## Rattus norvegicus Pik3ap1, Phosphoinositide-3-kinase adaptor protein 1

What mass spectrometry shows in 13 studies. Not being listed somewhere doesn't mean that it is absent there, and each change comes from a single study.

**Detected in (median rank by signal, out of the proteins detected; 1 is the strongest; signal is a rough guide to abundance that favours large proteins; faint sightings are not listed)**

  NR8383 cells; no. 650 of 6000 (1 study)
  submandibular gland; no. 820 of 4700 (1 study)
  prostate; no. 910 of 3900 (1 study)
  liver; no. 1700 of 3700 (7 studies, 1200 to 2700)
  kidney; no. 3200 of 7600 (2 studies, 2900 to 3500)
  INS-1E cells; no. 4800 of 10000 (1 study)
  glomerulus; no. 4300 of 6200 (1 study)

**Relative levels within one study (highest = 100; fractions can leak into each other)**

  fractions of INS-1E cells: cytoplasm 100, whole 31, nucleus 6, membranes 2

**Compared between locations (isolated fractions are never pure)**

  cytoplasm vs total lysate, in Rattus norvegicus INS-1E cells: 2.5x higher (n=3)
  membrane fraction vs total lysate, in Rattus norvegicus INS-1E cells: 19x lower (n=3)
  nucleus vs total lysate, in Rattus norvegicus INS-1E cells: 5.2x lower (n=3)